**CELE_F35A5.1, Titin-like in Caenorhabditis elegans [Q20007]**

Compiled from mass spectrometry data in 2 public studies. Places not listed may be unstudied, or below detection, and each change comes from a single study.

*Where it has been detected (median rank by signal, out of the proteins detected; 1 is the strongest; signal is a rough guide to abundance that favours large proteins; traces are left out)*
- young adult [rank 2000 of 5400 (1 study)]

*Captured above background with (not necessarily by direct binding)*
- DAF-16::TurboID pull-down vs control line pull-down, wild-type background [streptavidin pull-downs of biotinylated proteins from whole Caenorhabditis elegans animals]: 190× (n=3)
- DAF-16::TurboID pull-down in daf-2(e1370) vs control line pull-down [streptavidin pull-downs of biotinylated proteins from whole Caenorhabditis elegans animals]: 120× (n=3)